**ZBTB20 – Zinc finger and BTB domain-containing protein 20 in Homo sapiens [Q9HC78]**

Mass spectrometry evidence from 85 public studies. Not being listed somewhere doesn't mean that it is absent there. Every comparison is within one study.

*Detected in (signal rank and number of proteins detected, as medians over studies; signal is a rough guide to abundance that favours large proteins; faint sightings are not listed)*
- skull bone marrow | #50 of 4300 (1 study)
- pelvis bone marrow | #79 of 5500 (1 study)
- vertebra bone marrow | #79 of 5400 (1 study)
- pelvis | #1500 of 5400 (1 study)
- articular chondrocytes | #2000 of 7200 (1 study)
- proximal tubular epithelial cells | #2200 of 6400 (1 study)
- synovial membrane | #2300 of 7000 (1 study)
- cartilage chondrocytes | #1600 of 3100 (1 study)
- brain | #2300 of 5700 (2 studies, 1000 to 3500)
- vertebra | #2300 of 5700 (1 study)
- anterior lens capsule | #2300 of 5500 (1 study)
- subcutaneous adipose tissue | #2000 of 3900 (1 study)
- white matter | #2900 of 6900 (1 study)
- skin tumor | #2900 of 6500 (1 study)
- high-grade glioma | #2100 of 3500 (2 studies, 1400 to 2800)
- skull | #2700 of 5100 (1 study)
- VCaP cells | #3300 of 7100 (1 study)
- patient-derived glioblastoma cells | #2500 of 4100 (1 study)
- craniopharyngioma | #2400 of 3600 (1 study)
- liver | #3000 of 5700 (4 studies, 2300 to 4900)
- ARPE-19 cells | #4000 of 8300 (1 study)
- hepatocytes | #3200 of 5200 (2 studies, 3100 to 3300)
- glioblastoma cells | #3700 of 6800 (2 studies, 2800 to 4600)
- adrenal gland | #3700 of 6900 (2 studies, 2700 to 4800)
- renal proximal tubular epithelial cells | #4000 of 7500 (1 study)
- pancreatic islets | #3500 of 5800 (2 studies, 2800 to 4200)
- iPSC-derived retinal pigment epithelium | #4100 of 7600 (1 study)
- medulloblastoma tumor | #4300 of 8300 (1 study)
- heart left ventricle | #3900 of 6800 (2 studies, 3000 to 4900)
- renal proximal tubular epithelial cells (Homo sapiens with BK polyomavirus) | #4200 of 7500 (1 study)
- medulloblastoma | #4200 of 7700 (2 studies)
- iPSC-derived astrocytes | #3600 of 5200 (1 study)
- ovarian tumor | #4700 of 8900 (1 study)
- NCI-H660 cells | #4800 of 9500 (1 study)
- U251 cells | #3800 of 5400 (1 study)
- exocrine pancreas | #4300 of 6700 (1 study)
- valve interstitial cells | #4600 of 7600 (1 study)
- HCT116 cells | #4900 of 8500 (2 studies, 4100 to 5700)
- dermal fibroblasts | #4500 of 7200 (2 studies, 4100 to 5000)
- cultured adipocytes | #4100 of 6000 (1 study)
- breast | #4700 of 7300 (1 study)
- Merkel cell carcinoma xenograft tumor (Homo sapiens with Mus musculus) | #5700 of 11000 (1 study)
- Ewing sarcoma cells | #4800 of 7300 (1 study)
- pancreatic tumor | #5000 of 7600 (1 study)
- mesangial cells | #4800 of 6800 (1 study)
- TT cells | #5300 of 8100 (1 study)
- A-498 cells | #5100 of 7400 (1 study)
- Huh7 cells | #6200 of 9100 (2 studies, 5100 to 7300)
- kidney tubular epithelial cells | #6300 of 9200 (1 study)

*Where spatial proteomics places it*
- nucleus | NCI-H1975 cells, NCI-H727 cells, liver, SGBS adipocytes
- chromatin | U2OS cells

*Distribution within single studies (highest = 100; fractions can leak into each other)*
- thyroid cancer cells 100, kidney cancer cell lines 92, central nervous system cancer cell lines 84, prostate cancer cell lines 66, down to haematopoietic and lymphoid cancer cell lines 16
- HCC1569 cells 100, HCC70 cells 75, BT-549 cells 61, HCC1937 cells 53, down to LCC2 cells 32

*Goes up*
- human A549 lung epithelial cells carrying an ISG15-promoter Renilla reporter (AIR cells) | IFN-beta deltaS13 10x vs mock | 1.6× (n=3)
- 10-week cortical organoids differentiated from human induced pluripotent stem cells vs human induced pluripotent stem cells (UCLiOO017-A-1 line) | cortical organoids (IDMA medium) vs undifferentiated iPSCs | quantified only in IDMA organoid (n=3)
- human HCC827 lung adenocarcinoma cells | gefitinib-resistant HCC827/GR vs parental HCC827 | 2.3× (n=3)
- human HCT116 colorectal cancer cells | BRG1 knockout after 8 months vs early time point | 1.4× (n=2)
- human embryonic stem cell-derived skeletal muscle myotubes (GENEA016 line) differentiated in culture | follistatin vs untreated | 1.6× (n=3)
- human HMC3 microglial cells | narciclasine (24 h) vs DMSO | 1.6× (n=3)
- human HMC3 microglial cells | Torin2 (24 h) vs DMSO | 1.7× (n=3)
- immortalized human KM155C25 skeletal muscle satellite cells | differentiation day 1 (24 h) vs proliferating myoblasts (day -1) | 1.6× (n=3)
- immortalized human KM155C25 skeletal muscle satellite cells | differentiation day 2 (48 h) vs proliferating myoblasts (day -1) | 1.8× (n=3)
- immortalized human KM155C25 skeletal muscle satellite cells | differentiation day 3 (72 h) vs proliferating myoblasts (day -1) | 1.9× (n=3)
- immortalized human KM155C25 skeletal muscle satellite cells | differentiation day 4 (96 h) vs proliferating myoblasts (day -1) | 1.9× (n=3)
- human LNCaP cells | compound T (48 h) vs DMSO | 1.9× (n=3)
- hSYN1::dTomato-positive cells FACS-sorted from telencephalic organoids grown from human H9 dual reporter stem cells | day 120 vs day 40 in hSYN1::dTomato+ neurons | 2.5× (n=3)
- human ReNcell neural stem cells differentiated into neurons | day 3 vs day 0 of neuronal induction, 2D culture | 1.6× (n=2)
- human ReNcell neural stem cells differentiated into neurons | day 8 vs day 0 of neuronal induction, 2D culture | 2× (n=2)
- human ReNcell neural stem cells differentiated into neurons | day 18 vs day 0 of neuronal induction, 2D culture | 2.3× (n=2)
- human ReNcell neural stem cells differentiated into neurons | day 3 vs day 0 of neuronal induction, 3D culture | 1.4× (n=2); this study has 2 more such comparisons
- human SH-SY5Y neuroblastoma cells | differentiation for 10 days vs undifferentiated, wild type | quantified only in WT differentiated 10 (n=3)

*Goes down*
- surgically resected breast tissue from patients with triple-negative breast cancer | triple-negative breast tumor vs matched adjacent non-tumor tissue | 2.2× (n=9)
- human clear cell renal cell carcinoma (ccRCC) cell line cells | STBD1 siRNA knockdown vs control siRNA | 5.7× (n=3)
- patient-derived GNS166 glioma stem cells cultured as adherent neural stem cell cultures | 5 µM FRB56 vs untreated | 1.6× (n=4)
- human Hs578T breast cancer cells | CD44 siRNA knockdown vs control | 1.5× (n=3)
- human induced pluripotent stem cells 201B7 vs human dermal fibroblasts HDF1388 in culture | iPSC 201B7 vs parental dermal fibroblasts | quantified only in Fibroblasts (n=3)
- in vitro differentiated human SGBS adipocytes | 10 µM TBBPA vs DMSO (8 days) | 1.5× (n=4)
- in vitro differentiated human SGBS adipocytes | 10 µM TBBPS vs DMSO (8 days) | 1.5× (n=4)
- human U251 glioblastoma cells under continuous temozolomide treatment | temozolomide for 21 days vs untreated | 2.3× (n=5)
- tissue-engineered human veins | reconditioning with whole blood vs decellularized | 1.6× (n=15)

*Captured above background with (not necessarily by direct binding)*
- engineered vascular tissues (fibrin-based 3D hydrogels) from primary human aortic smooth muscle cells, deglycosylated | guanidine-extracted ECM-enriched fraction vs tissue lysis buffer soluble fraction | quantified only in GuHCl ECM (n=7)
- streptavidin pull-downs of BioID fusions from human LNCaP cells | FOXA1-BioID vs GFP-BioID | 18× (n=3)
- anti-GFP nanobody pull-downs from nuclear extracts of human U2OS cells | YFP-PML pull-down vs wild-type control pull-down, both untreated | 2.1× (n=4)
- immunoprecipitates from human U2OS cells | anti-SUMO2/3 IP vs control IgG IP, in wild-type cells | quantified only in WT SUMO2/3 IP (n=3)
- immunoprecipitates from human U2OS cells | anti-SUMO2/3 IP vs control IgG IP, in SENP3 knockout cells | quantified only in KO SUMO2/3 IP (n=3)
- RIME chromatin pull-downs from human VCaP cells | SUMO2/3 pull-down vs IgG control pull-down, vehicle-treated | quantified only in SUMO DMSO vehicle (n=3)

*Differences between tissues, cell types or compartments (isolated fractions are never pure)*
- Homo sapiens foreskin fibroblasts | nuclear vs cytoplasmic fraction, mock-infected | quantified only in Nucleus mock (n=3)
- Homo sapiens | hepatic stellate cells vs hepatocytes | 6.3× lower (n=3)
- Homo sapiens | liver sinusoidal endothelial cells vs hepatocytes | 33× lower (n=3)
- Homo sapiens | hSYN1::dTomato+ neurons vs SOX2::EGFP+ progenitors at day 120 | 1.5× lower (n=3)

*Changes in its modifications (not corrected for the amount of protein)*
- S432 phosphorylation (Q9HC78): human cardiac myocytes (HCM) in culture | 10% serum (10 min) vs untreated | 2.1× higher (n=4)
- S432 phosphorylation (Q9HC78): human OVCAR5 ovarian cancer cells | cisplatin for 24 h vs untreated, V5 control cells | quantified only in V5 cisplatin 24h (n=4)
- S432 phosphorylation (Q9HC78): human OVCAR5 ovarian cancer cells | cisplatin for 24 h vs untreated, V5-CT45 cells | quantified only in CT45 cisplatin 24h (n=4)
- T305 phosphorylation (Q9HC78): human RPE-1 retinal pigment epithelial cells | DYRK1A(WT)-SFB overexpression vs parental | 1.4× higher (n=4)
- T305 phosphorylation (Q9HC78): human RPE-1 retinal pigment epithelial cells | kinase-dead DYRK1A(K188R)-SFB vs wild-type DYRK1A-SFB overexpression | 1.7× lower (n=4)